Title: Polar metabolites in serum of mice with orthotopic pancreatic tumors on a control diet

C57BL/6J mice received orthotopic implants of pancreatic ductal adenocarcinoma cells and were fed an ingredient-matched control chow, serving as the reference for a choline-supplemented diet. Serum was collected three weeks later. Polar metabolites were extracted with cold methanol and measured by untargeted HILIC LC-MS/MS.

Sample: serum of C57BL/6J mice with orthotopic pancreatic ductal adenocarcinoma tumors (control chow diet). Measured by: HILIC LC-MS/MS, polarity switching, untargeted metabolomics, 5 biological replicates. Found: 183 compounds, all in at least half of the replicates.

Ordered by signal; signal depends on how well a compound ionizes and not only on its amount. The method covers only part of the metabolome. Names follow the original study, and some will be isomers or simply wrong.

Glutamine; Creatine; Lactic acid; Betaine; Acetylcarnitine; Urea; Tryptophan; Proline; Carnitine; Citrulline; Linoleic acid; Arginine; Histidine; Oleic acid; Taurine; Leucine; Valine; Creatinine; Threonine; Phenylalanine; Lysine; Citric acid; Isoleucine.
Choline; Dimethylglycine; 16-Hydroxyhexadecanoic acid; Indoxyl sulfate; Alanine; Ornithine; Malic acid; Pyruvic acid; Uric acid; Myristic acid; Stachydrine; 2-Hydroxybutyric acid or 3-Hydroxybutyric acid; 4-Hydroxyproline; Hypoxanthine; Pantothenic acid; Serine; Trigonelline; Serotonin; N-Benzylformamide; 3-Ureidopropionic acid; N-Acetylornithine; Arachidonic acid; Pipecolic acid.
1-Methylhistidine; Trimethylamine N-oxide; 2-Oxoglutaric acid; Docosahexaenoic acid; 5-Hydroxyindoleacetic acid; Kynurenine; Cytosine; Glucose; Glutamic acid; Adenosine; Inosine; SDMA; Ergothioneine; Xanthine; Hippuric acid; Aminoadipic acid; Succinic acid; CAR 3:0; 1,5-Anhydrosorbitol; 4-Oxoproline; 4-Hydroxyindole; 3-Hydroxypyridine; Allantoin.
Cystine; 8-Hydroxyquinoline; Acrylic acid; Glycerol; Glycine; Mannose; Methionine sulfoxide; Nicotinamide; Cytidine; N6,N6,N6-Trimethyllysine; Uracil; SM 34:1;O2; 3-Furoic acid; D-2-Hydroxyglutaric acid; N6-Acetyllysine; Aspartic acid; 6-Methylquinoline; Uridine; Asparagine; LPA 18:1; Pseudouridine; cis-Aconitic acid; Threonic acid.
S-Sulfocysteine; N-Acetylalanine; Glucosamine; Prolylleucine; Indole-3-lactic acid; FA 20:1; Skatole; Dihomo-gamma-linolenic acid; Glutathione disulfide; Adenine; Lauric acid; Muricholic acid; Thymine; 4-Guanidinobutyric acid; FA 20:2; 7-Methylguanine; N-Acetylaspartic acid; Methionine; 10-Heptadecenoic acid; 2,4-Dihydroxybenzoic acid; 4-Hydroxyphenyllactic acid; Methylimidazoleacetic acid; 3-Methylphenylacetic acid.
Coumarin; Ascorbic acid 2-sulfate; 9-oxoODE; myo-Inositol; Deoxycholic acid; CAR 16:0; Glycerol 3-phosphate; 2-Aminooctanoic acid; Pentadecanoic acid; 12-Hydroxydodecanoic acid; N2-Methylguanosine; Corticosterone; 11,12-EET; Hydroxyisocaproic acid; Crotonic acid; 3-Hydroxydecanoic acid; CAR 6:0; Urocanic acid; Phenyllactic acid; Carnosine; Sarcosine; gamma-Glutamylglutamic acid; Acetylglycine.
EPA; Thiamine; 9-HpODE; Isoquinoline; Argininosuccinic acid; Cystathionine; S-Adenosylmethionine; Glutathione; Histamine; Taurocholic acid; N-Acetylglutamic acid; N-Acetylneuraminic acid; Deoxyuridine; N-Acetyllysine; Nicotinic acid; Glucose 6-phosphate; Riboflavin; Taurochenodeoxycholic acid; Ribose 5-phosphate; Hexanoic acid; 15-Deoxy-delta12,14-prostaglandin A1; Phenylacetylglycine; 1-Methylnicotinamide.
N4-Acetylcytidine; Phosphoenolpyruvic acid; N-Acetylmethionine; Citraconic acid; Diaminopimelic acid; Trimethylamine; S-Adenosylhomocysteine; Guanosine; Quinolinic acid; Guanidinoethyl sulfonate; 9-cis-Retinal; 3-Phosphoglyceric acid; Guanine; Glucose 1-phosphate; 10(11)-EpDPA; Biotin; Glyceraldehyde 3-phosphate; Xanthosine; GMP; AMP; UMP; IMP.

The top of the list is led by glutamine, creatine, lactate, betaine, acetylcarnitine and urea, alongside essential amino acids, carnitine and citrulline, as expected for circulating blood. Choline-derived metabolites such as dimethylglycine and trimethylamine N-oxide, a microbially dependent product, are detected at lower intensities. Intensities reflect ionization efficiency as well as amount, so poorly ionizing compounds like glucose rank lower than their true abundance.